# Canis lupus LYN Tyrosine-protein kinase

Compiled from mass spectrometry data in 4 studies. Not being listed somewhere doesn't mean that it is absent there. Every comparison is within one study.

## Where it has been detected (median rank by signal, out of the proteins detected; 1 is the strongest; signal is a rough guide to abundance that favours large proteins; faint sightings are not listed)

* endothelial colony-forming cells	no. 1300 of 7200 (1 study)
* mammary tumor	no. 1400 of 2000 (1 study)

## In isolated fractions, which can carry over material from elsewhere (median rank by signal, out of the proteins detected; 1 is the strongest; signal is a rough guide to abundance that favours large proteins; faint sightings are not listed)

* dog uterine stromal cells, extracellular vesicles	no. 280 of 2200 (1 study)

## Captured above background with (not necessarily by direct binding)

* anti-GFP pull-downs from MDCK-C7 cells expressing tagged human claudins or GFP; claudin 18.1 pull-down vs GFP alone: 2.7× (n=4)